LOC_Os12g17900 (RING-type E3 ubiquitin transferase), Oryza sativa [Q2QU07]

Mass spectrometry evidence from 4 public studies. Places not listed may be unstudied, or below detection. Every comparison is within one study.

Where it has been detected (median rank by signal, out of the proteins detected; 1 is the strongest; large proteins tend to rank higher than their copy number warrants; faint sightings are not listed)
* leaf (Oryza sativa with Magnaporthe oryzae) | no. 1400 of 2300 (1 study)
* leaf | no. 2300 of 4500 (2 studies, 1500 to 3100)

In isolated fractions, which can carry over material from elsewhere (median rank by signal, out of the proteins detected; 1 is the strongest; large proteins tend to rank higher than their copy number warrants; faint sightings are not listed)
* leaf, plasma membrane | no. 97 of 2000 (1 study)
* etiolated seedling, plasma membrane | no. 110 of 1500 (1 study)
* leaf sheath, plasma membrane | no. 200 of 1900 (1 study)
* shoot, extracellular vesicles | no. 390 of 3900 (1 study)
* shoot, extracellular vesicles (Oryza sativa with Rhizoctonia solani) | no. 440 of 3300 (1 study)